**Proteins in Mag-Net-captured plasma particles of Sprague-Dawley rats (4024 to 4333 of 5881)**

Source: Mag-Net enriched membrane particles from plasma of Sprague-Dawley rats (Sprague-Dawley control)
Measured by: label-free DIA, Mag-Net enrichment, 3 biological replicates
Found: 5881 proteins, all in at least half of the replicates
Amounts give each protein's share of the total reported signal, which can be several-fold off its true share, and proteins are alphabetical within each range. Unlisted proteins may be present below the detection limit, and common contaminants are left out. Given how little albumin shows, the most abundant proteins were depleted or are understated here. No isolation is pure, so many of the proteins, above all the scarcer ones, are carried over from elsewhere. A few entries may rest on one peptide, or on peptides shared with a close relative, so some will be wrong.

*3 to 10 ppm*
Abcf3 (ATP-binding cassette sub-family F member 3); Abhd5 (1-acylglycerol-3-phosphate O-acyltransferase ABHD5); Acacb (acetyl-CoA carboxylase); Acbd5 (Acyl-CoA-binding domain-containing protein 5); Acsf3 (Acyl-CoA synthetase family member 3); Acss2 (propionate--CoA ligase); Acy3 (N-acyl-aromatic-L-amino acid amidohydrolase (carboxylate-forming)); Adam9 (ADAM metallopeptidase domain 9); Adgrl1 (Adhesion G protein-coupled receptor L1); Adprs (ADP-ribosylserine hydrolase); Agap2 (Arf-GAP with GTPase, ANK repeat and PH domain-containing protein 2); Aldh3b1 (Aldehyde dehydrogenase family 3 member B1); Als2cl (ALS2 C-terminal like); Ambn (Ameloblastin).
Anapc10 (Anaphase-promoting complex subunit 10); Ankrd17 (Ankyrin repeat domain 17); Ankrd27 (Ankyrin repeat domain 27); Ap4e1 (AP-4 complex subunit epsilon); Ap4m1 (AP-4 complex subunit mu-1); Arfgap3 (ADP-ribosylation factor GTPase-activating protein 3); Arl15 (ADP-ribosylation factor like GTPase 15); Armh3 (Armadillo-like helical domain containing 3); Arrdc1 (Arrestin domain-containing protein 1); Atg4a (Cysteine protease); Atpaf1 (ATP synthase mitochondrial F1 complex assembly factor 1); B1WC88 (UPF0729 protein C18orf32 homolog); Bcam (Basal cell adhesion molecule); Bcas3 (BCAS3, microtubule associated cell migration factor).
Bckdhb (2-oxoisovalerate dehydrogenase subunit beta, mitochondrial); Blvra (Biliverdin reductase A); Cant1 (Soluble calcium-activated nucleotidase 1); Cask (Peripheral plasma membrane protein CASK); Cav1 (Caveolin-1); Ccdc126 (Coiled-coil domain containing 126); Ccdc51 (Mitochondrial potassium channel); Ccndbp1 (Cyclin-D1-binding protein 1); Cd74 (H-2 class II histocompatibility antigen gamma chain); Cd82 (CD82 antigen); Cdc27 (Cell division cycle protein 27 homolog); Cdh15 (Cadherin 15); Cers6 (Ceramide synthase 6); Chp1 (Calcineurin B homologous protein 1).
Clcn7 (H(+)/Cl(-) exchange transporter 7); Clpx (ATP-dependent clpX-like chaperone, mitochondrial); Cmc1 (COX assembly mitochondrial protein); Cnbp (CCHC-type zinc finger nucleic acid binding protein); Cnot10 (CCR4-NOT transcription complex subunit 10); Cnot11 (CCR4-NOT transcription complex subunit 11); Cnot2 (CCR4-NOT transcription complex, subunit 2); Cnpy3 (Canopy FGF signaling regulator 3); Cntnap2 (Contactin associated protein 2); Col1a2 (Collagen alpha-2(I) chain); Cpe (Carboxypeptidase E); Crbn (Protein cereblon); Creb3l3 (Cyclic AMP-responsive element-binding protein 3-like protein 3); Crls1 (Cardiolipin synthase (CMP-forming)).
Cryzl1 (Crystallin zeta like 1); Csnk1a1 (Casein kinase I isoform alpha); Ctbs (Di-N-acetylchitobiase); Cyp2b3 (Cytochrome P450 2B3); Czib (CXXC motif containing zinc binding protein); Dbh (Dopamine beta-hydroxylase); Dctn3 (Dynactin subunit 3); Dctn6 (Dynactin subunit 6); Ddrgk1 (DDRGK domain-containing protein 1); Ddx17 (DEAD box helicase 17); Ddx42 (DEAD-box helicase 42); Defal1 (Defensin alpha-like protein 1); Dhodh (Dihydroorotate dehydrogenase (quinone), mitochondrial); Dnajc19 (DnaJ heat shock protein family (Hsp40) member C19).
Dnajc2 (DnaJ homolog subfamily C member 2); Dop1b (DOP1 leucine zipper like protein B); Dtnbp1 (Dysbindin); Eef1akmt1 (EEF1A lysine methyltransferase 1); Ehd2 (EH domain-containing protein 2); Eif2a (Eukaryotic translation initiation factor 2A); Eif2ak2 (Interferon-induced, double-stranded RNA-activated protein kinase); Elovl1 (Elongation of very long chain fatty acids protein 1); Eng (Endoglin); ENSRNOG00000063256 (Ig-like domain-containing protein); ENSRNOG00000063399 (G-protein coupled receptors family 1 profile domain-containing protein); ENSRNOG00000063550 (Ig-like domain-containing protein); ENSRNOG00000063791 (Ig-like domain-containing protein); ENSRNOG00000063859 (Ig-like domain-containing protein).
ENSRNOG00000064085 (Ig-like domain-containing protein); ENSRNOG00000064789 (Ig-like domain-containing protein); ENSRNOG00000067246 (RRM domain-containing protein); Ero1b (Endoplasmic reticulum oxidoreductase 1 beta); Evl (Ena/VASP-like protein); Exoc6b (Exocyst complex component); Exosc2 (Ribosomal RNA-processing protein 4); Exosc6 (Exosome component 6); Fam117b (Family with sequence similarity 117, member B); Fam210b (Family with sequence similarity 210, member B); Fam234a (Protein FAM234A); Fam3a (FAM3 metabolism regulating signaling molecule A); Fbxl8 (F-box and leucine-rich repeat protein 8); Fcamr (Fc fragment of IgA and IgM receptor).
Fhit (Bis(5'-adenosyl)-triphosphatase); Fkbp3 (peptidylprolyl isomerase); Fmc1 (Protein FMC1 homolog); Fmo5 (Flavin-containing monooxygenase 5); Fmr1 (Fragile X messenger ribonucleoprotein 1); Frmd8 (FERM domain-containing protein 8); Fst (Follistatin); Fubp3 (Far upstream element binding protein 3); Gal (Galanin peptides); Gale (UDP-glucose 4-epimerase); Gask1b (Golgi-associated kinase 1B); Gbe1 (1,4-alpha-glucan branching enzyme); Gcg (Pro-glucagon); Gdf2 (Growth differentiation factor 2).
Gfm1 (Elongation factor G, mitochondrial); Gga3 (ADP-ribosylation factor-binding protein GGA3); Gigyf2 (GRB10 interacting GYF protein 2); Glod5 (Glyoxalase domain containing 5); Gmpr2 (GMP reductase); Gna11 (Guanine nucleotide-binding protein subunit alpha-11); Gnb1l (G protein subunit beta 1 like); Gnb5 (Guanine nucleotide-binding protein subunit beta-5); Golga5 (Golgin subfamily A member 5); Gpn1 (GPN-loop GTPase); Gpn2 (GPN-loop GTPase 2); Gpr157 (G-protein coupled receptor 157); H1-4 (Histone H1.4); Hal (Histidine ammonia-lyase).
Haus5 (HAUS augmin-like complex, subunit 5); Hax1 (HCLS1-associated protein X-1); Hccs (Holocytochrome c-type synthase); Hdac5 (Histone deacetylase); Hdgf (Hepatoma-derived growth factor); Helz (Helicase with zinc finger); Hnrnpdl (Heterogeneous nuclear ribonucleoprotein D-like); Hsd17b7 (3-keto-steroid reductase/17-beta-hydroxysteroid dehydrogenase 7); Icam1 (Intercellular adhesion molecule 1); Ip6k1 (Inositol hexakisphosphate kinase 1); Iqsec1 (IQ motif and SEC7 domain-containing protein 1); Irak4 (Interleukin-1 receptor-associated kinase 4); Ireb2 (Iron-responsive element-binding protein 2); Isca2 (Iron-sulfur cluster assembly 2).
Itfg1 (T-cell immunomodulatory protein); Jmy (Junction mediating and regulatory protein, p53 cofactor); Katnb1 (Katanin p80 WD40 repeat-containing subunit B1); Kctd1 (BTB/POZ domain-containing protein KCTD1); Kiaa2013 (Similar to RIKEN cDNA 2510039O18); Kif13a (Kinesin family member 13A); Kifbp (KIF-binding protein); Kntc1 (Kinetochore associated 1); Krtdap (Keratinocyte differentiation-associated protein); Ldah (Lipid droplet-associated hydrolase); Lgals1 (Galectin-1); Lilrb3a/Lilrb3b (Leukocyte immunoglobulin-like receptor subfamily B member 3A); Limk1 (LIM domain kinase 1); LOC100361913 (RCG54286-like).
Loxl3 (Lysyl oxidase homolog); Lysmd1 (LysM and putative peptidoglycan-binding domain-containing protein 1); Maip1 (m-AAA protease-interacting protein 1, mitochondrial); Matn2 (Matrilin 2); Mctp1 (Multiple C2 and transmembrane domain-containing protein 1); Mcub (Calcium uniporter regulatory subunit MCUb); Mcur1 (Mitochondrial calcium uniporter regulator 1); Mgat3 (Beta-1,4-mannosyl-glycoprotein 4-beta-N-acetylglucosaminyltransferase); Mgst1 (Microsomal glutathione S-transferase 1); Mib1 (RING-type E3 ubiquitin transferase); Mob2 (MOB kinase activator 2); Mpi (Mannose-6-phosphate isomerase); Mri1 (Methylthioribose-1-phosphate isomerase); Mrpl19 (Mitochondrial ribosomal protein L19).
Mrpl21 (Mitochondrial ribosomal protein L21); Mrps17 (Mitochondrial ribosomal protein S17); Mtfr1l (Mitochondrial fission regulator 1-like); Mul1 (RING-type E3 ubiquitin transferase); Myo5a (Unconventional myosin-Va); Naa16 (N(alpha)-acetyltransferase 16, NatA auxiliary subunit); Nadk (NAD(+) kinase); Nadk2 (NAD kinase 2, mitochondrial); Nae1 (NEDD8-activating enzyme E1 regulatory subunit); Nap1l5 (Nucleosome assembly protein 1-like 5); Nasp (Nuclear autoantigenic sperm protein); Nell2 (Protein kinase C-binding protein NELL2); Nes (Nestin); Neu1 (Sialidase-1).
Nfkb1 (Nuclear factor NF-kappa-B p105 subunit); Nisch (Nischarin); Npc1 (NPC intracellular cholesterol transporter 1); Nubpl (Nucleotide binding protein-like); Oat (Ornithine aminotransferase, mitochondrial); Orai1 (Calcium release-activated calcium channel protein 1); Os9 (Protein OS-9); Osbpl5 (Oxysterol-binding protein); Osgep (tRNA N6-adenosine threonylcarbamoyltransferase); Otulin (ubiquitinyl hydrolase 1); Pcdhga5 (Protocadherin gamma subfamily A, 1); Pde6d (Retinal rod rhodopsin-sensitive cGMP 3',5'-cyclic phosphodiesterase subunit delta); Pdpr (Pyruvate dehydrogenase phosphatase regulatory subunit); Pex6 (Peroxisomal ATPase PEX6).
Pgm2l1 (Phosphoglucomutase 2-like 1); Phaf1 (Phagosome assembly factor 1); Pi4kb (Phosphatidylinositol 4-kinase beta); Pigg (GPI ethanolamine phosphate transferase 2); Pigm (GPI alpha-1,4-mannosyltransferase I, catalytic subunit); Pip5k1a (Phosphatidylinositol 4-phosphate 5-kinase type-1 alpha); Pkd1 (Polycystin 1, transient receptor potential channel interacting); Pmvk (Phosphomevalonate kinase); Polr1c (DNA-directed RNA polymerases I and III subunit RPAC1); Ppat (Amidophosphoribosyltransferase); Ppp1r11 (E3 ubiquitin-protein ligase PPP1R11); Ppp2r2d (Serine/threonine-protein phosphatase 2A 55 kDa regulatory subunit B delta isoform); Ppt1 (Palmitoyl-protein thioesterase 1); Prelp (Prolargin).
Prg2 (Bone marrow proteoglycan); Prpf39 (Pre-mRNA processing factor 39); Psd4 (Pleckstrin and Sec7 domain containing 4); Ptprs (Receptor-type tyrosine-protein phosphatase S); Pum2 (Pumilio RNA-binding family member 2); Pxmp4 (Peroxisomal membrane protein 4); Pym1 (PYM homolog 1, exon junction complex associated factor); Q6MG12 (Uncharacterized protein C6orf136 homolog); Rab43 (Ras-related protein Rab-43); Rabac1 (Prenylated Rab acceptor protein 1); Ranbp10 (RAN binding protein 10); RGD1306271 (Similar to KIAA1549 protein); Rhot2 (Mitochondrial Rho GTPase 2); Rida (2-iminobutanoate/2-iminopropanoate deaminase).
Rimoc1 (Similar to expressed sequence AW549877); Rint1 (RAD50 interactor 1); Rnf121 (Ring finger protein 121); Rpap3 (RNA polymerase II-associated protein 3); Rps19 (Small ribosomal subunit protein eS19); Rps29 (Small ribosomal subunit protein uS14); Safb (Scaffold attachment factor B1); Scg2 (Secretogranin-2); Sco1 (Synthesis of cytochrome C oxidase 1); Scrn1 (Secernin-1); Sdf2 (Stromal cell derived factor 2); Sec24a (SEC24 homolog A, COPII coat complex component); Selenos (Selenoprotein S); Serpinb1a (Leukocyte elastase inhibitor A).
Serpinb6b (Serine (or cysteine) peptidase inhibitor, clade B, member 6b); Sft2d2 (Vesicle transport protein SFT2B); Sh3bgrl (SH3 domain binding glutamate-rich protein like); Sharpin (Sharpin); Skic3 (Tetratricopeptide repeat domain 37); Slc15a4 (Solute carrier family 15 member 4); Slc20a2 (Sodium-dependent phosphate transporter 2); Slc30a5 (Zinc transporter); Slc35b4 (Solute carrier family 35 member B4); Smcr8 (SMCR8-C9orf72 complex subunit); Smg6 (Telomerase-binding protein EST1A); Smg8 (Nonsense-mediated mRNA decay factor SMG8); Snx32 (Sorting nexin); Sod1 (Superoxide dismutase [Cu-Zn]).
Spg11 (SPG11 vesicle trafficking associated, spatacsin); Spryd4 (SPRY domain-containing protein 4); Srl (Sarcalumenin); Srp68 (Signal recognition particle subunit SRP68); Ssh2 (protein-serine/threonine phosphatase); Ssx2ip (Afadin- and alpha-actinin-binding protein); St8sia6 (ST8 alpha-N-acetyl-neuraminide alpha-2,8-sialyltransferase 6); Stk38l (Serine/threonine kinase 38 like); Stoml2 (Stomatin-like protein 2, mitochondrial); Stx2 (Syntaxin-2); Sult1a1 (Sulfotransferase 1A1); Tab2 (TGF-beta-activated kinase 1 and MAP3K7-binding protein 2); Tacc3 (Transforming, acidic coiled-coil containing protein 3); Taok2 (Serine/threonine-protein kinase TAO2).
Tbc1d14 (TBC1 domain family member 14); Tbc1d2b (TBC1 domain family, member 2B); Tfam (Transcription factor A, mitochondrial); Them4 (Acyl-coenzyme A thioesterase THEM4); Timm22 (Mitochondrial import inner membrane translocase subunit Tim22); Timm23 (Mitochondrial import inner membrane translocase subunit Tim23); Tm9sf1 (Transmembrane 9 superfamily member 1); Tmed8 (Transmembrane p24 trafficking protein family member 8); Tmem161a (Transmembrane protein 161A); Tmem168 (Transmembrane protein 168); Tmem179b (Transmembrane protein 179B); Tmem254 (Transmembrane protein 254); Tmem87b (Transmembrane protein 87B); Tmem97 (Sigma intracellular receptor 2).
Tmpo (Lamina-associated polypeptide 2, isoform beta); Tnmd (Tenomodulin); Tom1l1 (TOM1-like protein 1); Tomm34 (Mitochondrial import receptor subunit TOM34); Tor2a (Torsin-2A); Tprn (Taperin); Tra2b (Transformer-2 protein homolog beta); Trappc14 (Trafficking protein particle complex subunit 14); Tsnax (Translin-associated protein X); Tspan32 (Tetraspanin); Ttc5 (Tetratricopeptide repeat protein 5); Tubb4a (Tubulin beta chain); Uap1l1 (UDP-N-acetylglucosamine pyrophosphorylase 1 like 1); Uba2 (SUMO-activating enzyme subunit 2).
Ubp1 (Upstream binding protein 1); Ubqln1 (Ubiquilin-1); Usp16 (Ubiquitin carboxyl-terminal hydrolase 16); Usp40 (ubiquitinyl hydrolase 1); Usp45 (Ubiquitin carboxyl-terminal hydrolase); Vps13b (Vacuolar protein sorting 13 homolog B); Vps37c (VPS37C subunit of ESCRT-I); Wdr47 (WD repeat domain 47); Wwc3 (WWC family member 3); Xpr1 (Xenotropic and polytropic retrovirus receptor 1); Yipf6 (Protein YIPF6); Zc3h7a (Zinc finger CCCH type containing 7 A); Zer1 (Zyg-11 related, cell cycle regulator); Zfand2b (AN1-type zinc finger protein 2B).
Zfyve1 (Zinc finger FYVE-type containing 1); Zg16b (Zymogen granule protein 16B).